Homo sapiens YIF1B – Protein YIF1B (entries 1 to 202 of 405)

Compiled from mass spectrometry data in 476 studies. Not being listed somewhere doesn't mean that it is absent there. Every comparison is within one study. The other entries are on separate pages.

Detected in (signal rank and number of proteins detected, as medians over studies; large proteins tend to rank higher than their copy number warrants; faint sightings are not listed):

hepatic stellate cells — #890 of 6400 (1 study)
IMR-90 cells — #1200 of 7500 (1 study)
SK-MEL-239 cells — #970 of 4700 (1 study)
iPSC-derived endothelial cells — #1200 of 6700 (1 study)
fibroblasts — #1100 of 4700 (3 studies, 860 to 2000)
iPSC-derived dopaminergic neurons — #1800 of 8800 (1 study)
H4 cells — #1500 of 5100 (1 study)
trophectoderm stem cells — #1200 of 3000 (1 study)
BLM cells — #1900 of 7700 (1 study)
glioblastoma primary cells — #1200 of 3200 (1 study)
dermal fibroblasts — #1700 of 5700 (5 studies, 700 to 2800)
liver sinusoidal endothelial cells — #1800 of 6800 (1 study)
CD4+ CAR-T cells — #1600 of 5100 (1 study)
neurons — #1800 of 5800 (1 study)
amniotic fluid cells — #1200 of 2700 (1 study)
myotubes — #1700 of 4800 (1 study)
SK-MEL-28 cells — #2000 of 7000 (2 studies, 1600 to 2500)
induced hepatocytes — #1900 of 5900 (1 study)
cardiac fibroblasts — #1400 of 3200 (2 studies, 1300 to 1600)
SK-MEL-2 cells — #2100 of 6600 (1 study)
adipose-derived stem cells — #1400 of 3100 (1 study)
RCC4 cells — #2100 of 6300 (1 study)
blood outgrowth endothelial cells — #2400 of 8300 (1 study)
double-positive cells — #2000 of 5800 (1 study)
AC16 cells — #2200 of 6500 (2 studies, 1800 to 2500)
CD4+ T cells — #2400 of 7700 (1 study)
lentoid bodies — #2600 of 8700 (1 study)
bladder cancer cell lines — #1900 of 4900 (1 study)
LX-2 cells — #2400 of 7300 (2 studies, 1900 to 2800)
cultured cancer cells — #2600 of 8300 (1 study)
liver endothelial cells — #2600 of 8400 (1 study)
HFE145 cells — #1400 of 2400 (1 study)
CaOV3 cells — #2100 of 5000 (1 study)
JHOC-5 cells — #2500 of 6900 (2 studies, 1900 to 3100)
aortic endothelial cells — #2800 of 8600 (1 study)
jejunal enteroids — #2500 of 6700 (1 study)
HFF-1 cells (Homo sapiens with Human betaherpesvirus 5) — #2200 of 5100 (1 study)
SK-OV-3 cells — #2000 of 4400 (2 studies, 1900 to 2200)
1321N1 cells — #3200 of 11000 (1 study)
glioblastoma stem cells — #1700 of 2900 (2 studies, 1300 to 2100)
cardiac endothelial cells — #2800 of 8400 (1 study)
bile duct — #2100 of 4600 (1 study)
hepatic progenitor cells — #1800 of 3400 (1 study)
differentiated neurons — #1800 of 3200 (1 study)
HUVEC — #2500 of 6300 (6 studies, 1000 to 4100)
dermal lymphatic endothelial cells — #2100 of 4600 (1 study)
HFF-1 cells — #2300 of 5400 (3 studies, 880 to 2800)
OVCAR-3 cells — #2900 of 8700 (2 studies, 2300 to 3600)
NIH:OVCAR-3 cells — #2200 of 4900 (1 study)
HEK293A cells — #2100 of 4400 (1 study)
dentate gyrus — #2200 of 4900 (1 study)
stem cell-derived islets — #2200 of 4700 (1 study)
exocrine pancreas — #2600 of 6700 (1 study)
neural stem cells — #3000 of 8400 (2 studies, 2300 to 3600)
CuFi-5 cells — #2000 of 3700 (1 study)
HT-1080 cells — #2600 of 6600 (4 studies, 2100 to 6100)
bone marrow mesenchymal stem cells — #2100 of 4000 (1 study)
DKFZ-BT66 cells — #2500 of 5700 (1 study)
AML blasts — #2500 of 5800 (2 studies, 1800 to 3200)
KURAMOCHI cells — #2300 of 5100 (1 study)
skin fibroblasts — #2100 of 4300 (6 studies, 1100 to 3000)
A549 cells (Homo sapiens with Influenza A virus) — #3100 of 8600 (3 studies, 2900 to 4600)
OVSAHO cells — #2300 of 5000 (1 study)
2-cell embryo — #2600 of 6100 (1 study)
hepatocyte-like cells — #1900 of 3300 (1 study)
neuroepithelial stem cells — #1900 of 3200 (1 study)
iPSC-derived cortical neurons — #2500 of 5500 (2 studies, 1900 to 3100)
DKFZ-BT40 cells — #2500 of 5600 (1 study)
HMEC-1 cells — #1900 of 3300 (1 study)
bone marrow mesenchymal progenitor cells — #2000 of 3500 (1 study)
umbilical vein endothelial cells — #2600 of 5900 (3 studies, 1800 to 3600)
451Lu cells — #2200 of 4000 (1 study)
meibomian gland carcinoma cells — #2100 of 3800 (1 study)
lung endothelial cells — #3200 of 8500 (1 study)
monocyte-derived macrophages — #2500 of 5000 (8 studies, middle half 1900 to 3400)
Jurkat cells — #3000 of 7500 (7 studies, 1900 to 4900)
brain endothelial cells — #3200 of 8500 (1 study)
C-28/I2 cells — #2200 of 3800 (1 study)
HPNE cells — #2500 of 4900 (1 study)
T-REx-293 cells — #3000 of 7100 (2 studies, 2700 to 3200)
MelJuso cells — #2100 of 3400 (1 study)
iPSC-derived astrocytes — #2900 of 6900 (2 studies, 2000 to 3800)
ERα-CALUX cells — #2400 of 4700 (1 study)
cerebral organoids — #3100 of 7700 (2 studies, 2000 to 4200)
monocytes — #1900 of 2800 (1 study)
bone marrow mesenchymal stromal cells — #2500 of 4800 (2 studies, 1400 to 3600)
gingival fibroblasts (Homo sapiens with Human alphaherpesvirus 1) — #2600 of 5200 (1 study)
THP-1 macrophages — #2700 of 5500 (4 studies, 1900 to 3200)
kidney endothelial cells — #3300 of 8500 (1 study)
endothelial colony forming cells — #3300 of 8300 (1 study)
cytotrophoblast progenitor cells — #2000 of 2900 (1 study)
MRC-5 cells — #2500 of 4700 (2 studies, 1400 to 3700)
brain microvascular endothelial cells — #3000 of 6500 (2 studies, 2400 to 3600)
liver — #2600 of 4700 (2 studies, 2100 to 3000)
induced neurons — #3500 of 8700 (2 studies, 3300 to 3600)
KGN cells — #2400 of 4100 (3 studies, 2000 to 2400)
coronary artery smooth muscle cells — #2300 of 3800 (1 study)
iPSC-derived microglia — #2600 of 5000 (2 studies, 1100 to 4200)
placenta barrier model — #3100 of 7000 (1 study)
granulosa cells — #2500 of 4600 (1 study)
pancreatic islets — #3100 of 6900 (1 study)
articular chondrocytes — #3200 of 7200 (1 study)
H4 neuroglioma cells — #2200 of 3500 (1 study)
mesenchymal stem cells — #3000 of 6300 (3 studies, 610 to 3900)
MDA-MB-231 cells — #3000 of 6200 (9 studies, middle half 2300 to 3600)
MOLM-13 cells — #2900 of 5800 (2 studies, 1400 to 4400)
SK-MEL-147 cells — #3400 of 8000 (1 study)
kidney organoids — #2500 of 4200 (1 study)
A549 cells (Homo sapiens with Human adenovirus C serotype 5) — #2900 of 5600 (1 study)
A549-ACE2 cells (Homo sapiens with Severe acute respiratory syndrome-related coronavirus) — #2900 of 5700 (1 study)
skin organoid epidermis — #3200 of 7100 (1 study)
hESC-derived organoids — #3300 of 7200 (1 study)
A549-ACE2 cells (Homo sapiens with Severe acute respiratory syndrome coronavirus 2) — #2900 of 5700 (1 study)
bone marrow stromal stem cells — #2300 of 3700 (1 study)
iPSC-derived cardiomyocytes — #3000 of 6100 (6 studies, 1700 to 3400)
CD8+ CAR-T cells — #3100 of 6400 (1 study)
HT-29 cells — #3800 of 9400 (2 studies, 2700 to 4900)
peripheral blood AML blasts — #2900 of 5500 (1 study)
A549 cells — #3200 of 6500 (15 studies, middle half 2700 to 3600)
neutrophils — #2500 of 4100 (2 studies, 1800 to 3200)
MCF10A cells — #3400 of 7300 (4 studies, 2500 to 4000)
IGROV1 cells — #2800 of 5200 (1 study)
ChiPS4 cells — #2500 of 3900 (1 study)
T cells — #2800 of 4900 (2 studies)
pericytes — #3200 of 6500 (1 study)
stem cell-derived cardiomyocyte aggregates — #2500 of 4000 (1 study)
BJ-5ta cells — #3200 of 6400 (1 study)
A549-ACE2 cells — #3000 of 5700 (1 study)
blood — #2400 of 3400 (1 study)
U2OS cells — #3300 of 6500 (10 studies, middle half 2800 to 3700)
HEK293 Flp-In cells — #3700 of 8400 (1 study)
HCT116 cells — #3200 of 6100 (16 studies, middle half 2700 to 3900)
peripheral blood mononuclear cells — #3300 of 6600 (1 study)
iPSC-derived midbrain dopaminergic neurons — #3400 of 6800 (2 studies, 3100 to 3600)
MV4-11 cells — #3800 of 8400 (2 studies, 2700 to 4800)
EA.hy926 cells — #3700 of 7900 (2 studies, 3500 to 3800)
trophectoderm-like cells — #3800 of 8600 (1 study)
germinal vesicle oocytes — #3200 of 6000 (1 study)
induced pluripotent stem cells — #3600 of 7800 (10 studies, middle half 3100 to 4200)
SH-SY5Y cells — #3600 of 7500 (7 studies, 2300 to 5600)
iPSC-derived macrophages — #3300 of 6400 (2 studies, 2100 to 4600)
KM12C cells — #3400 of 6800 (1 study)
CD34+ bone marrow cells — #2700 of 4100 (1 study)
LNCaP cells — #3300 of 6300 (4 studies, 1500 to 5300)
peripheral blood leukemia cells — #3100 of 5600 (3 studies, 2600 to 3700)
LP-1 cells — #3800 of 8100 (1 study)
ES-2 cells — #2900 of 4800 (1 study)
Calu-3 cells — #3600 of 7400 (2 studies, 3500 to 3700)
MD55A3 cells — #3700 of 7700 (1 study)
organotypic epidermis — #3500 of 6700 (1 study)
SUM159PT cells — #3100 of 5500 (3 studies, 2600 to 3200)
pancreatic duct-like organoids — #2800 of 4200 (1 study)
A375 cells — #3300 of 6100 (9 studies, middle half 2900 to 4000)
RH36 cells — #2800 of 4300 (1 study)
blood neutrophils — #2700 of 4100 (5 studies, 1400 to 3300)
iPSC-derived neurons — #3600 of 6900 (5 studies, 2800 to 4200)
Hs 578T cells — #3300 of 5800 (1 study)
A375R cells — #3200 of 5600 (1 study)
MIA PaCa-2 cells — #3600 of 7000 (3 studies, 3600 to 4500)
prostate cancer organoids — #3600 of 7100 (1 study)
temporal cortex — #3000 of 4800 (2 studies, 2600 to 3400)
prostate cancer cells — #4200 of 9600 (1 study)
MDA-MB-468 cells — #4500 of 11000 (1 study)
iPSC-derived astrocytes (Homo sapiens with JC polyomavirus) — #3800 of 7600 (1 study)
SKOV3-IP1 cells — #3400 of 6300 (1 study)
HEK293T cells — #3500 of 6300 (23 studies, middle half 2600 to 4000)
N/TERT-1 keratinocytes — #3600 of 6900 (1 study)
HEK293 cells — #3700 of 7100 (25 studies, middle half 3100 to 4000)
HSMM-C3 cells — #2800 of 4100 (1 study)
intracellular in epithelial cells (Pseudomonas aeruginosa with Homo sapiens) — #2800 of 4200 (1 study)
K562 cells — #3700 of 6900 (12 studies, middle half 2800 to 4000)
LPS141 cells — #3600 of 6600 (1 study)
RPTEC/TERT1 cells — #2800 of 4000 (1 study)
BT-549 cells — #3700 of 7000 (1 study)
RPE-1 cells — #3000 of 4600 (1 study)
cholangiocytes — #3800 of 7500 (1 study)
iPSC-derived midbrain progenitor cells — #3600 of 6700 (1 study)
Calu-3 cells (Homo sapiens with Severe acute respiratory syndrome coronavirus 2) — #3900 of 7500 (2 studies, 3800 to 3900)
LGG275 astrocytoma cells — #3200 of 5300 (1 study)
hepatocytes — #3200 of 5200 (2 studies, 3000 to 3500)
SCaBER cells — #3300 of 5400 (1 study)
lung tumor — #3400 of 5700 (2 studies, 3100 to 3600)
ARPE-19 cells — #3600 of 6600 (2 studies, 2500 to 4700)
MM.1S cells — #3700 of 6900 (2 studies, 3600 to 3900)
U251 cells — #3700 of 6600 (2 studies, 3600 to 3700)
cancer-associated fibroblasts — #3700 of 6700 (2 studies, 3300 to 4200)
MRC-5 cells (Homo sapiens with Simian adenovirus Y25 with Severe acute respiratory syndrome coronavirus 2) — #3500 of 5900 (1 study)
skin — #3400 of 5400 (1 study)
valve interstitial cells — #4000 of 7600 (1 study)
glioblastoma cells — #3900 of 7200 (3 studies, 2900 to 4800)
HepAD38 cells — #3000 of 4400 (1 study)
tumor pericytes — #3400 of 5600 (1 study)
HEL cells — #3400 of 5500 (1 study)
NCI-H2030 cells — #3500 of 5600 (2 studies, 3400 to 3600)
thoracic aorta — #3800 of 6800 (1 study)
Huh7 cells — #4000 of 7400 (6 studies, 1900 to 6000)
lung adenocarcinoma cells — #3900 of 7100 (2 studies, 3100 to 4700)
iPSC-derived cardiac cells — #3900 of 6800 (1 study)
HMC3 cells — #4200 of 8100 (2 studies, 3700 to 4700)
N/TERT keratinocytes — #3200 of 4700 (1 study)
A549 cells (Homo sapiens with Influenza B virus) — #3400 of 5300 (1 study)
SK-N-BE(2) cells — #4100 of 7600 (1 study)